Title: LOG family protein YvdD (yvdD) in Bacillus subtilis

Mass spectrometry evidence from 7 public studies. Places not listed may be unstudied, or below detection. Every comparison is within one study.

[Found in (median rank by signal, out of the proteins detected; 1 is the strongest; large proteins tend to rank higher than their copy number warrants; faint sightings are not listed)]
* pellicle biofilm	#740 of 2500 (1 study)
* spores and germinating cells	#580 of 1500 (1 study)
* spores	#570 of 1300 (1 study)
* cultured cells	#720 of 1700 (4 studies, 580 to 800)

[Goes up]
* Bacillus subtilis 168 cells grown in LB | transition phase vs late exponential phase, (p)ppGpp0 mutant | 1.6× (n=4)
* spores of Bacillus subtilis strain PS533 | moderate high-pressure superdormant spores vs initial dormant spores | 1.7× (n=4)

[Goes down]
* Bacillus subtilis 168 cells grown in LB | ymcA deletion vs wild type, late exponential phase | 2.2× (n=4)
* Bacillus subtilis 168 cells grown in LB | ymcA deletion vs (p)ppGpp0 parent, late exponential phase | 1.7× (n=4)